## CE 26:5

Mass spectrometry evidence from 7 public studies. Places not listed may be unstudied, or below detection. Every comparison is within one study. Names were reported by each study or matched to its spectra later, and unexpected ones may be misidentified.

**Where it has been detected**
- CMT27 cells (Canis lupus familiaris)  1 study
- superior frontal grey matter (Homo sapiens)  1 study
- superior frontal white matter (Homo sapiens)  1 study
- superior parietal grey matter (Homo sapiens)  1 study
- superior parietal white matter (Homo sapiens)  1 study
- A375 cells (Homo sapiens)  1 study
- Hep3B cells (Homo sapiens)  1 study
- adrenal gland (Mus musculus)  1 study
- testis (Mus musculus)  1 study
- liver (Mus musculus)  1 study
- mPDAC1 cells (Mus musculus)  1 study
- pancreatic cancer cells (Mus musculus)  1 study

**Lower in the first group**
- alpha-eleostearic acid (50 uM, 24 h) vs vehicle, in RPMI — mouse pancreatic ductal adenocarcinoma mPDAC1 cells cultured in RPMI — 4.3x (n=3)
- alpha-eleostearic acid (50 uM, 24 h) vs vehicle, in TIFM — mouse pancreatic ductal adenocarcinoma mPDAC1 cells cultured in tumor interstitial fluid medium (TIFM) — 1.8x (n=3)
- alpha-eleostearic acid (50 uM, 24 h) vs vehicle, in TIFM plus arginine — mouse pancreatic ductal adenocarcinoma mPDAC1 cells cultured in TIFM supplemented with arginine (1.149 mM) — 2.5x (n=3)
- lipid-depleted vs lipid-replete serum, in TIFM — KrasG12D; Trp53-null mouse pancreatic ductal adenocarcinoma cells (mPDAC1) cultured in TIFM — 5.5x (n=3)
- lipid-depleted vs lipid-replete serum, in TIFM + arginine — KrasG12D; Trp53-null mouse pancreatic ductal adenocarcinoma cells (mPDAC1) cultured in TIFM supplemented with 1.149 mM arginine — 3.9x (n=3)
- arginine supplementation (1.149 mM) vs none, in TIFM with lipid-replete serum — KrasG12D; Trp53-null mouse pancreatic ductal adenocarcinoma cells (mPDAC1) cultured in TIFM supplemented with 1.149 mM arginine vs KrasG12D; Trp53-null mouse pancreatic ductal adenocarcinoma cells (mPDAC1) cultured in TIFM — 3.2x (n=3)